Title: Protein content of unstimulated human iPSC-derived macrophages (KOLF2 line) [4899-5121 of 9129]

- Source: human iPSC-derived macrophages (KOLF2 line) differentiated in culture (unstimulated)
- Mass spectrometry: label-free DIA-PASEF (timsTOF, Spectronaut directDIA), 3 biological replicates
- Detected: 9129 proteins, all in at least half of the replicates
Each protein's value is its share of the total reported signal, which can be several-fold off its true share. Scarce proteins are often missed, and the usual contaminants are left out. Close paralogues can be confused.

gene	abundance (ppm)
ATP11C	18
CEP250	17
SH3PXD2A	17
ELP3	17
RPF2	17
EMC10	17
ARHGAP5	17
TMEM175	17
TMEM186	17
MICA	17
KIRREL1	17
MINPP1	17
CXCL6	17
UGCG	17
EEF1A2	17
OCRL	17
ANTXR1	17
TOMM34	17
GOLM1	17
SMIM12	17
MBD3	17
PPHLN1	17
SIRT2	17
TRIM56	17
BLTP3B	17
REL	17
GPR34	17
SYNJ1	17
ROMO1	17
SRXN1	17
TBC1D2	17
PIK3R2	17
MRPL18	17
LCMT1	17
TIMM29	17
CHTOP	17
MTIF3	17
HMGN2	17
DHRSX	17
KDM2A	17
IFRD2	17
ICMT	17
CUX2	17
TTC13	17
MAD2L1	17
EFNB1	17
RFT1	17
APLP2	17
GLIPR1	17
FBXL8	17
ATP8A1	17
SYNRG	17
PTER	17
EPHB3	17
SCAF11	17
ABHD13	17
MRI1	17
INPP5K	17
SIRT6	17
UBE2A	17
TLK1	17
STARD4	17
BYSL	17
KLHL18	17
UBE2J2	17
GABPB2	17
SLC16A10	17
DIMT1	17
POGLUT1	17
PPP1CC	17
PPP2R2D	17
RBM8A	17
LRP10	17
ALG11	17
ELL	17
WIPI1	17
BLOC1S3	17
FHL3	17
BRD2	17
PEX6	17
SEPHS2	17
ARMC6	17
SUGP2	17
HMGN1	17
MRPL40	17
MASP2	17
PRAM1	17
MTM1	17
PLRG1	17
SERINC1	17
NRF1	17
CARD16	17
MCUB	17
LAGE3	17
SHKBP1	17
RFX5	17
RAP1GAP2	17
BCR	17
SLC39A11	17
PTBP2	17
KLC4	17
GINS2	17
PPP3CC	17
THEM4	17
COG4	17
FBXO3	17
POLD3	17
SLC30A1	17
MGMT	17
DHPS	17
UAP1	17
RBM45	17
ZNF512	17
EML3	17
MTA3	17
NCAPG	17
TAF6	17
HAUS1	17
PLCD1	17
YIF1A	17
CALHM2	17
DIPK2A	17
SRC	17
IFT172	17
P3H4	17
PIGG	17
TOR1AIP2	17
PNPLA8	17
SMG1	17
PPP1R2	16
LYSMD2	16
TTC4	16
POLG2	16
VMP1	16
RAPGEF2	16
CRELD2	16
JMJD6	16
SLC4A1AP	16
SLC35B1	16
NARS2	16
ARMC8	16
METTL9	16
FASTKD2	16
FIG4	16
MAP4K4	16
INTS15	16
SMC6	16
PRKD2	16
SAP30	16
ARF1	16
JUP	16
C12orf57	16
LYRM4	16
THOC7	16
CXCL16	16
CUL4B	16
GOLM2	16
MOCS2	16
HCFC2	16
URB1	16
TNPO2	16
ATP6V0D2	16
HSPB6	16
AP4S1	16
MFSD12	16
NEDD4	16
IKBKE	16
SLC7A7	16
MRPL2	16
LLGL1	16
SELPLG	16
GPCPD1	16
ADD1	16
FUT8	16
OSGEPL1	16
MTFP1	16
DEGS1	16
ACSS1	16
B3GAT2	16
DUS3L	16
TJAP1	16
MON2	16
CAPN5	16
ENPP4	16
PHLDB1	16
LAMB2	16
FUNDC2	16
UNK	16
NOP53	16
RABGEF1	16
IVNS1ABP	16
KDM6A	16
GET1	16
GDE1	16
ZRANB2	16
MAP3K7	16
NAXD	16
PPFIBP1	16
ARAP3	16
KIAA1191	16
NDUFA3	16
KEAP1	16
GSTT1	16
KCTD10	16
ABCC5	16
TOE1	16
CDK4	16
SELENOO	16
FPGS	16
FAM98A	16
TMEM63B	16
SGTB	16
UTP3	16
STX16	16
CR1	16
PRC1	16
DSC2	16
MYO6	16
MTX3	16
MAST3	16
PANK1	16
FBXO38	16
PDPK1	16